## Chorismate mutase AroH (aroH), Bacillus subtilis

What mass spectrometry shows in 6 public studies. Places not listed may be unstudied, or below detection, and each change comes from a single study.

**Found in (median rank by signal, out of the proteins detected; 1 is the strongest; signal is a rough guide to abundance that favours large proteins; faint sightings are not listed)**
- pellicle biofilm  #660 of 2500 (1 study)
- cultured cells  #700 of 1700 (4 studies, 460 to 1100)

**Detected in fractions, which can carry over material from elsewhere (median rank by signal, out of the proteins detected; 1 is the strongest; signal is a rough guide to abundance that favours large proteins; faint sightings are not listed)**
- cultured cells, soluble fraction  #390 of 1700 (1 study)

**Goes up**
- 3% ethanol (60 min) vs untreated, in stressosome deletion strain, in Bacillus subtilis PY79 cells with clean deletion of rsbRA-rsbS and all other stressosome components: 2.1-fold (n=3)
- 3% ethanol (60 min) vs untreated, in rsbRA/rsbS stop-codon strain, in Bacillus subtilis PY79 cells with stop codons in rsbRA and rsbS and deletion of other stressosome components: 1.5-fold (n=3)

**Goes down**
- subtilin-induced IsaA production (2 h) vs non-induced, in cytosolic fraction of Bacillus subtilis 168 carrying pRAG3::isaA grown in LB medium: quantified only in non-induced (n=3)